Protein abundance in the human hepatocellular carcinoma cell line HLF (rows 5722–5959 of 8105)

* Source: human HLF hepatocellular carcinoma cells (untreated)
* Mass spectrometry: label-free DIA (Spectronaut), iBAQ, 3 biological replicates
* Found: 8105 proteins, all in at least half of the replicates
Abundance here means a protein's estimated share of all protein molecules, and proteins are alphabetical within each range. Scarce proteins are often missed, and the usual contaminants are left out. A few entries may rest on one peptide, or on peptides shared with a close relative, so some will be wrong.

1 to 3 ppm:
* Monoacylglycerol lipase ABHD6 (ABHD6) [Q9BV23]
* Acyl-CoA dehydrogenase family member 10 (ACAD10) [Q6JQN1]
* Arf-GAP with coiled-coil, ANK repeat and PH domain-containing protein 1 (ACAP1) [Q15027]
* Adhesion G-protein coupled receptor G1 (ADGRG1) [Q9Y653]
* Zinc finger protein AEBP2 (AEBP2) [Q6ZN18]
* Arf-GAP with GTPase, ANK repeat and PH domain-containing protein 1 (AGAP1) [Q9UPQ3]
* Arf-GAP with GTPase, ANK repeat and PH domain-containing protein 3 (AGAP3) [Q96P47]
* Angiogenic factor with G patch and FHA domains 1 (AGGF1) [Q8N302]
* A-kinase anchor protein 9 (AKAP9) [Q99996]
* AKT-interacting protein (AKTIP) [Q9H8T0]
* Probable RNA/DNA demethylase ALKBH6 (ALKBH6) [Q3KRA9]
* S-adenosylmethionine decarboxylase proenzyme (AMD1) [P17707]
* Ankyrin repeat domain-containing protein 13A (ANKRD13A) [Q8IZ07]
* Ankyrin repeat domain-containing protein 39 (ANKRD39) [Q53RE8]
* Ankyrin repeat and SAM domain-containing protein 1A (ANKS1A) [Q92625]
* AP-4 complex subunit mu-1 (AP4M1) [O00189]
* Rho GTPase-activating protein 26 (ARHGAP26) [Q9UNA1]
* Autophagy-related protein 2 homolog A (ATG2A) [Q2TAZ0]
* Ubiquitin carboxyl-terminal hydrolase BAP1 (BAP1) [Q92560]
* 2-oxoisovalerate dehydrogenase subunit beta, mitochondrial (BCKDHB) [P21953]
* B-cell lymphoma 3 protein (BCL3) [P20749]
* BMP-2-inducible protein kinase (BMP2K) [Q9NSY1]
* Protein C1orf43 (C1orf43) [Q9BWL3]
* Mitochondrial protein C2orf69 (C2orf69) [Q8N8R5]
* Complement C4-A (C4A) [P0C0L4]
* Uncharacterized protein C6orf47 (C6orf47) [O95873]
* Probable cysteine--tRNA ligase, mitochondrial (CARS2) [Q9HA77]
* Cytosolic arginine sensor for mTORC1 subunit 2 (CASTOR2) [A6NHX0]
* E3 SUMO-protein ligase CBX4 (CBX4) [O00257]
* Coiled-coil domain-containing protein 127 (CCDC127) [Q96BQ5]
* Cyclin-D1-binding protein 1 (CCNDBP1) [O95273]
* Lymphocyte function-associated antigen 3 (CD58) [P19256]
* M-phase inducer phosphatase 3 (CDC25C) [P30307]
* Serine/threonine-protein kinase MRCK alpha (CDC42BPA) [Q5VT25]
* Cell division cycle-associated protein 7 (CDCA7) [Q9BWT1]
* DNA replication factor Cdt1 (CDT1) [Q9H211]
* Ceramide synthase 6 (CERS6) [Q6ZMG9]
* Mitochondrial intermembrane space import and assembly protein 40 (CHCHD4) [Q8N4Q1]
* Cytosolic iron-sulfur assembly component 3 (CIAO3) [Q9H6Q4]
* CBY1-interacting BAR domain-containing protein 1 (CIBAR1) [A1XBS5]
* Claudin-1 (CLDN1) [O95832]
* Calmegin (CLGN) [O14967]
* Cx9C motif-containing protein 4 (CMC4) [P56277]
* C-Maf-inducing protein (CMIP) [Q8IY22]
* Cystathionine gamma-lyase (CTH) [P32929]
* Plasma membrane ascorbate-dependent reductase CYBRD1 (CYBRD1) [Q53TN4]
* 1,25-dihydroxyvitamin D(3) 24-hydroxylase, mitochondrial (CYP24A1) [Q07973]
* D-2-hydroxyglutarate dehydrogenase, mitochondrial (D2HGDH) [Q8N465]
* Doublecortin domain-containing protein 2 (DCDC2) [Q9UHG0]
* Serine/threonine-protein kinase DCLK2 (DCLK2) [Q8N568]
* Diacylglycerol kinase zeta (DGKZ) [Q13574]
* Probable ATP-dependent RNA helicase DHX40 (DHX40) [Q8IX18]
* Divergent protein kinase domain 2A (DIPK2A) [Q8NDZ4]
* ATP synthase subunit s, mitochondrial (DMAC2L) [Q99766]
* Dedicator of cytokinesis protein 1 (DOCK1) [Q14185]
* Dedicator of cytokinesis protein 5 (DOCK5) [Q9H7D0]
* Protein downstream neighbor of Son (DONSON) [Q9NYP3]
* Protein dpy-30 homolog (DPY30) [Q9C005]
* tRNA-uridine aminocarboxypropyltransferase 2 (DTWD2) [Q8NBA8]
* Dual specificity tyrosine-phosphorylation-regulated kinase 1A (DYRK1A) [Q13627]
* Protein EFR3 homolog A (EFR3A) [Q14156]
* Peroxisomal bifunctional enzyme (EHHADH) [Q08426]
* ETS-related transcription factor Elf-1 (ELF1) [P32519]
* ETS-related transcription factor Elf-2 (ELF2) [Q15723]
* Engulfment and cell motility protein 1 (ELMO1) [Q92556]
* Very long chain fatty acid elongase 1 (ELOVL1) [Q9BW60]
* Ephrin type-B receptor 1 (EPHB1) [P54762]
* Epithelial splicing regulatory protein 2 (ESRP2) [Q9H6T0]
* Protein eva-1 homolog B (EVA1B) [Q9NVM1]
* Fas apoptotic inhibitory molecule 1 (FAIM) [Q9NVQ4]
* Protein FAM8A1 (FAM8A1) [Q9UBU6]
* F-box only protein 21 (FBXO21) [O94952]
* Formin-2 (FMN2) [Q9NZ56]
* Glucose-6-phosphatase 3 (G6PC3) [Q9BUM1]
* Galactose-1-phosphate uridylyltransferase (GALT) [P07902]
* Glucose-induced degradation protein 4 homolog (GID4) [Q8IVV7]
* Glycosylated lysosomal membrane protein (GLMP) [Q8WWB7]
* Protein GOLM2 (GOLM2) [Q6P4E1]
* Growth factor receptor-bound protein 7 (GRB7) [Q14451]
* HLA class I histocompatibility antigen, alpha chain G (HLA-G) [P17693]
* 3-hydroxy-3-methylglutaryl-coenzyme A reductase (HMGCR) [P04035]
* BLOC-2 complex member HPS3 (HPS3) [Q969F9]
* Heparan-sulfate 6-O-sulfotransferase 2 (HS6ST2) [Q96MM7]
* Serine protease HTRA3 (HTRA3) [P83110]
* Interferon-induced protein with tetratricopeptide repeats 3 (IFIT3) [O14879]
* Insulin-like peptide INSL6 (INSL6) [Q9Y581]
* Integrator complex subunit 12 (INTS12) [Q96CB8]
* Integrator complex subunit 14 (INTS14) [Q96SY0]
* Integrator complex subunit 2 (INTS2) [Q9H0H0]
* Importin-13 (IPO13) [O94829]
* Insulin receptor substrate 1 (IRS1) [P35568]
* Inositol 1,4,5-trisphosphate receptor-interacting protein (ITPRIP) [Q8IWB1]
* Junction-mediating and -regulatory protein (JMY) [Q8N9B5]
* BTB/POZ domain-containing adapter for CUL3-mediated RhoA degradation protein 3 (KCTD10) [Q9H3F6]
* Lysine-specific histone demethylase 2 (KDM1B) [Q8NB78]
* Lysine-specific demethylase 5C (KDM5C) [P41229]
* Kinesin-like protein KIF13A (KIF13A) [Q9H1H9]
* Kinesin-associated protein 3 (KIFAP3) [Q92845]
* Kelch-like protein 11 (KLHL11) [Q9NVR0]
* Dolichyl-diphosphooligosaccharide--protein glycosyltransferase subunit KCP2 (KRTCAP2) [Q8N6L1]
* Laminin subunit beta-2 (LAMB2) [P55268]
* tRNA wybutosine-synthesizing protein 4 (LCMT2) [O60294]
* Leukocyte receptor cluster member 8 (LENG8) [Q96PV6]
* Galectin-8 (LGALS8) [O00214]
* Leucine-rich repeat protein 1 (LRR1) [Q96L50]
* Volume-regulated anion channel subunit LRRC8C (LRRC8C) [Q8TDW0]
* Lymphocyte antigen 6K (LY6K) [Q17RY6]
* MAM domain-containing protein 2 (MAMDC2) [Q7Z304]
* Microtubule-associated protein 1A (MAP1A) [P78559]
* MAP/microtubule affinity-regulating kinase 3 (MARK3) [P27448]
* Germinal-center associated nuclear protein (MCM3AP) [O60318]
* Melanoma inhibitory activity protein 2 (MIA2) [Q96PC5]
* Calcium uptake protein 2, mitochondrial (MICU2) [Q8IYU8]
* Misshapen-like kinase 1 (MINK1) [Q8N4C8]
* Cobalamin trafficking protein CblD (MMADHC) [Q9H3L0]
* Protein MMP24OS (MMP24OS) [A0A0U1RRL7]
* Molybdenum cofactor sulfurase (MOCOS) [Q96EN8]
* M-phase-specific PLK1-interacting protein (MPLKIP) [Q8TAP9]
* Myotubularin-related protein 9 (MTMR9) [Q96QG7]
* Mitochondrial ubiquitin ligase activator of NFKB 1 (MUL1) [Q969V5]
* Myosin-14 (MYH14) [Q7Z406]
* N-alpha-acetyltransferase 80 (NAA80) [Q93015]
* N-acetylglucosamine-1-phosphodiester alpha-N-acetylglucosaminidase (NAGPA) [Q9UK23]
* Nck-associated protein 1-like (NCKAP1L) [P55160]
* Nuclear receptor coactivator 2 (NCOA2) [Q15596]
* Nuclear receptor coactivator 7 (NCOA7) [Q8NI08]
* NADPH-dependent diflavin oxidoreductase 1 (NDOR1) [Q9UHB4]
* Neuronal growth regulator 1 (NEGR1) [Q7Z3B1]
* NF-kappa-B inhibitor epsilon (NFKBIE) [O00221]
* NHS-like protein 3 (NHSL3) [Q9P206]
* Nuclear receptor subfamily 2 group F member 6 (NR2F6) [P10588]
* Neuropilin-1 (NRP1) [O14786]
* 5'-nucleotidase domain-containing protein 3 (NT5DC3) [Q86UY8]
* Uridine diphosphate glucose pyrophosphatase NUDT14 (NUDT14) [O95848]
* Dehydrodolichyl diphosphate synthase complex subunit NUS1 (NUS1) [Q96E22]
* Oxysterol-binding protein-related protein 1 (OSBPL1A) [Q9BXW6]
* Oxysterol-binding protein-related protein 5 (OSBPL5) [Q9H0X9]
* Oxidation resistance protein 1 (OXR1) [Q8N573]
* Polyadenylate-binding protein 5 (PABPC5) [Q96DU9]
* P antigen family member 5 (PAGE5) [Q96GU1]
* Probable proline--tRNA ligase, mitochondrial (PARS2) [Q7L3T8]
* Myomegalin (PDE4DIP) [Q5VU43]
* Phosphatidylethanolamine N-methyltransferase (PEMT) [Q9UBM1]
* Peroxisomal membrane protein PEX16 (PEX16) [Q9Y5Y5]
* Pyroglutamyl-peptidase 1 (PGPEP1) [Q9NXJ5]
* PHD and RING finger domain-containing protein 1 (PHRF1) [Q9P1Y6]
* Phosphatidylinositol 3-kinase regulatory subunit alpha (PIK3R1) [P27986]
* Phosphatidylinositol 3-kinase regulatory subunit beta (PIK3R2) [O00459]
* Polycystin-2 (PKD2) [Q13563]
* Pleckstrin homology domain-containing family A member 3 (PLEKHA3) [Q9HB20]
* Protein phosphatase 1 regulatory subunit 3C (PPP1R3C) [Q9UQK1]
* Phosphatidylinositol 3,4,5-trisphosphate-dependent Rac exchanger 1 protein (PREX1) [Q8TCU6]
* Protein arginine N-methyltransferase 6 (PRMT6) [Q96LA8]
* Protein arginine N-methyltransferase 9 (PRMT9) [Q6P2P2]
* Receptor-type tyrosine-protein phosphatase alpha (PTPRA) [P18433]
* Receptor-type tyrosine-protein phosphatase epsilon (PTPRE) [P23469]
* Pseudouridylate synthase PUS7L (PUS7L) [Q9H0K6]
* Ras-related protein Rab-2B (RAB2B) [Q8WUD1]
* Retinoblastoma-like protein 1 (RBL1) [P28749]
* RecQ-mediated genome instability protein 1 (RMI1) [Q9H9A7]
* Required for meiotic nuclear division protein 1 homolog (RMND1) [Q9NWS8]
* E3 ubiquitin-protein transferase RMND5A (RMND5A) [Q9H871]
* E3 ubiquitin-protein ligase RNF220 (RNF220) [Q5VTB9]
* Lysine-specific demethylase RSBN1L (RSBN1L) [Q6PCB5]
* RING finger and SPRY domain-containing protein 1 (RSPRY1) [Q96DX4]
* Runt-related transcription factor 1 (RUNX1) [Q01196]
* Sacsin (SACS) [Q9NZJ4]
* Myotubularin-related protein 5 (SBF1) [O95248]
* Protein strawberry notch homolog 2 (SBNO2) [Q9Y2G9]
* Sodium channel modifier 1 (SCNM1) [Q9BWG6]
* Syntenin-2 (SDCBP2) [Q9H190]
* Succinate dehydrogenase cytochrome b560 subunit, mitochondrial (SDHC) [Q99643]
* Epimerase family protein SDR39U1 (SDR39U1) [Q9NRG7]
* Solute carrier family 25 member 33 (SLC25A33) [Q9BSK2]
* UDP-galactose translocator (SLC35A2) [P78381]
* Solute carrier family 35 member F2 (SLC35F2) [Q8IXU6]
* Sodium-coupled neutral amino acid symporter 1 (SLC38A1) [Q9H2H9]
* Sodium/myo-inositol cotransporter (SLC5A3) [P53794]
* Y+L amino acid transporter 2 (SLC7A6) [Q92536]
* Slit homolog 3 protein (SLIT3) [O75094]
* Mothers against decapentaplegic homolog 5 (SMAD5) [Q99717]
* Spermine oxidase (SMOX) [Q9NWM0]
* Son of sevenless homolog 1 (SOS1) [Q07889]
* Transcription factor SOX-9 (SOX9) [P48436]
* CMP-N-acetylneuraminate-beta-galactosamide-alpha-2,3-sialyltransferase 4 (ST3GAL4) [Q11206]
* Signal transducer and activator of transcription 5A (STAT5A) [P42229]
* Stromal interaction molecule 2 (STIM2) [Q9P246]
* Serine/threonine-protein kinase 17B (STK17B) [O94768]
* Nesprin-2 (SYNE2) [Q8WXH0]
* Synaptogyrin-1 (SYNGR1) [O43759]
* TBC1 domain family member 23 (TBC1D23) [Q9NUY8]
* TBC1 domain family member 2B (TBC1D2B) [Q9UPU7]
* Tudor domain-containing protein 7 (TDRD7) [Q8NHU6]
* Tubulin epsilon and delta complex protein 1 (TEDC1) [Q86SX3]
* Transforming growth factor beta-2 proprotein (TGFB2) [P61812]
* Trans-Golgi network integral membrane protein 2 (TGOLN2) [O43493]
* Threonine synthase-like 1 (THNSL1) [Q8IYQ7]
* Metalloproteinase inhibitor 2 (TIMP2) [P16035]
* Transmembrane protein 35B (TMEM35B) [Q8NCS4]
* Transmembrane protein 41A (TMEM41A) [Q96HV5]
* Mechanosensitive cation channel TMEM63B (TMEM63B) [Q5T3F8]
* Transmembrane protein with metallophosphoesterase domain (TMPPE) [Q6ZT21]
* Torsin-2A (TOR2A) [Q5JU69]
* TNF receptor-associated factor 6 (TRAF6) [Q9Y4K3]
* tRNA (cytosine(38)-C(5))-methyltransferase (TRDMT1) [O14717]
* Tripartite motif-containing protein 44 (TRIM44) [Q96DX7]
* tRNA (adenine(58)-N(1))-methyltransferase, mitochondrial (TRMT61B) [Q9BVS5]
* Transformation/transcription domain-associated protein (TRRAP) [Q9Y4A5]
* TSC22 domain family protein 4 (TSC22D4) [Q9Y3Q8]
* Tetraspanin-14 (TSPAN14) [Q8NG11]
* Gamma-tubulin complex component 4 (TUBGCP4) [Q9UGJ1]
* Speckle targeted PIP5K1A-regulated poly(A) polymerase (TUT1) [Q9H6E5]
* Golgi apparatus membrane protein TVP23 homolog B (TVP23B) [Q9NYZ1]
* Non-receptor tyrosine-protein kinase TYK2 (TYK2) [P29597]
* NEDD8-conjugating enzyme UBE2F (UBE2F) [Q969M7]
* RING finger protein 37 (UBOX5) [O94941]
* Ubiquitin carboxyl-terminal hydrolase 1 (USP1) [O94782]
* Ubiquitin carboxyl-terminal hydrolase 34 (USP34) [Q70CQ2]
* rRNA-processing protein UTP23 homolog (UTP23) [Q9BRU9]
* Vezatin (VEZT) [Q9HBM0]
* Spermatogenesis-defective protein 39 homolog (VIPAS39) [Q9H9C1]
* Intermembrane lipid transfer protein VPS13A (VPS13A) [Q96RL7]
* Actin-binding protein WASF3 (WASF3) [Q9UPY6]
* GATOR2 complex protein WDR59 (WDR59) [Q6PJI9]
* WD repeat-containing protein 81 (WDR81) [Q562E7]
* WD repeat-containing protein 89 (WDR89) [Q96FK6]
* WD repeat-containing protein 91 (WDR91) [A4D1P6]
* Protein WWC2 (WWC2) [Q6AWC2]
* X antigen family member 1 (XAGE1A) [Q9HD64]
* DNA repair protein XRCC3 (XRCC3) [O43542]
* Zinc finger and BTB domain-containing protein 7A (ZBTB7A) [O95365]
* Palmitoyltransferase ZDHHC3 (ZDHHC3) [Q9NYG2]
* AN1-type zinc finger protein 5 (ZFAND5) [O76080]
* Zinc finger FYVE domain-containing protein 21 (ZFYVE21) [Q9BQ24]
* Zinc finger protein 143 (ZNF143) [P52747]
* Zinc finger protein 280C (ZNF280C) [Q8ND82]
* Zinc finger protein 512B (ZNF512B) [Q96KM6]
* Zinc finger protein 668 (ZNF668) [Q96K58]